**Rattus norvegicus Pcbp1 Poly(rC) binding protein 1**

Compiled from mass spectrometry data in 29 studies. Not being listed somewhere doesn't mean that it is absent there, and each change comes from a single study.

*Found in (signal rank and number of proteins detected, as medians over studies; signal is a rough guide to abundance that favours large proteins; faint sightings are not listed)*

NR8383 cells | no. 120 of 6000 (1 study)
PC12 cells | no. 110 of 3900 (1 study)
lung | no. 180 of 7600 (2 studies, 130 to 240)
trigeminal ganglion | no. 150 of 4800 (1 study)
retina | no. 54 of 350 (1 study)
neurointermediate lobe of pituitary | no. 250 of 7000 (1 study)
testis | no. 210 of 4400 (2 studies, 120 to 300)
submandibular gland | no. 260 of 4700 (1 study)
spinal cord | no. 450 of 6700 (2 studies, 440 to 460)
bone marrow mesenchymal stromal cells | no. 500 of 7300 (1 study)
skeletal muscle | no. 370 of 3400 (1 study)
kidney | no. 440 of 3800 (2 studies, 330 to 540)
blood | no. 280 of 1400 (1 study)
cerebellar white matter | no. 550 of 4900 (1 study)
cerebellum molecular layer | no. 580 of 5100 (1 study)
atrial cardiomyocytes | no. 680 of 4400 (1 study)
visual cortex | no. 470 of 1900 (1 study)
cardiomyocyte-neuron co-culture | no. 560 of 2500 (1 study)
INS-1E cells | no. 960 of 6300 (2 studies, 260 to 1700)
biotube graft | no. 490 of 1600 (1 study)
glomerulus | no. 1400 of 6200 (1 study)
frontal cortex | no. 1200 of 4800 (1 study)
heart | no. 1400 of 4600 (3 studies, 590 to 2200)
kidney tubules | no. 1600 of 5900 (1 study)
R28 cells | no. 2300 of 4200 (1 study)

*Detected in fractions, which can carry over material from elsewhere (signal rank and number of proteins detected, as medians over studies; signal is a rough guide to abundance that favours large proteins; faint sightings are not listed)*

INS-1E cells, cytoplasm | no. 190 of 6800 (1 study)
INS-1E cells, nucleus | no. 380 of 9300 (1 study)
liver, microsomes | no. 350 of 5400 (1 study)
cardiomyocytes, membranes and myofilaments | no. 210 of 1500 (1 study)
INS-1E cells, membranes | no. 680 of 9300 (1 study)

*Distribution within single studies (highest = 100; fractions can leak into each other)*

testis 100, kidney 62, lung 55, skeletal muscle 42
fractions of INS-1E cells: cytoplasm 100, nucleus 67, whole 57, membranes 21

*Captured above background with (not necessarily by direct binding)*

Tent5a wild-type pull-down vs uninduced control pull-down, in anti-HA pull-downs from rat INS-1E cells: 5-fold (n=4)
catalytically inactive Tent5a M1 pull-down vs uninduced control pull-down, in anti-HA pull-downs from rat INS-1E cells: 6.1-fold (n=4)

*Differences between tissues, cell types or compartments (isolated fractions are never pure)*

membrane fraction vs total lysate, in Rattus norvegicus INS-1E cells: 3.3-fold lower (n=3)
testis vs kidney, in Rattus norvegicus: 1.7-fold higher (n=4)